## Pmfbp1 (Polyamine-modulated factor 1-binding protein 1), Mus musculus

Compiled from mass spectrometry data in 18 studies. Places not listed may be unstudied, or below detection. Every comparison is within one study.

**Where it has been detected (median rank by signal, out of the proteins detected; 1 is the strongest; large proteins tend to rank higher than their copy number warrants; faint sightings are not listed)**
• cortical GFP-negative cells [#640 of 4700 (1 study)]
• IMG microglial cells [#1700 of 8300 (1 study)]
• rod photoreceptors [#700 of 1100 (1 study)]
• heart left ventricle [#1500 of 2900 (1 study)]
• monocytic MDSCs [#1300 of 1900 (1 study)]
• stomach [#2900 of 7700 (2 studies, 1300 to 4600)]
• lung [#2900 of 6300 (3 studies, 1900 to 3000)]
• intestine [#3500 of 8000 (1 study)]
• striatum [#3800 of 7800 (1 study)]
• mIMCD3 cells [#3400 of 5400 (1 study)]
• NIH-3T3 cells [#3600 of 5700 (1 study)]
• testis [#5800 of 8400 (1 study)]

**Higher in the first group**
• GATA-2 -77 enhancer mutant vs wild type [FACS-sorted blood progenitor cells from mice]: 4.9-fold (n=3)
• 4 weeks vs 1 week of age [spleen of C57BL/6J mice]: 1.8-fold (n=10)

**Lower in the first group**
• Mov10l1 conditional knockout vs littermate control [testes of adult mice]: quantified only in Control (n=5)

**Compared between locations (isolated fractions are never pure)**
• cerebellum vs hippocampus, males [Mus musculus synaptic membranes]: 4.2-fold higher (n=4)
• GFP-positive interneurons vs GFP-negative cells, both sham [Mus musculus]: 3.1-fold lower (n=6)
• villi vs crypts, both pair-fed [Mus musculus]: 3.3-fold higher (n=7)